## DRR1 Dirigent protein, Glycine max

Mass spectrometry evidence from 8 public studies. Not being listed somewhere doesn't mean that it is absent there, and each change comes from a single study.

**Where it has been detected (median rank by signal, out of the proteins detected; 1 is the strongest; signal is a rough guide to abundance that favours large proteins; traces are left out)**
  radicle — rank 120 of 3100 (1 study)
  alternative protein food — rank 220 of 4300 (1 study)
  root — rank 300 of 5500 (1 study)
  leaf — rank 190 of 1800 (4 studies, 100 to 490)
  leaf (Glycine max with Tetranychus urticae) — rank 170 of 840 (1 study)
  miso (microbial community with Glycine max) — rank 370 of 1200 (1 study)
  tofu — rank 920 of 1300 (1 study)

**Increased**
  Tetranychus urticae infestation (21 days) vs not infested [leaves of soybean plants (Glycine max)]: 2.6x (n=3)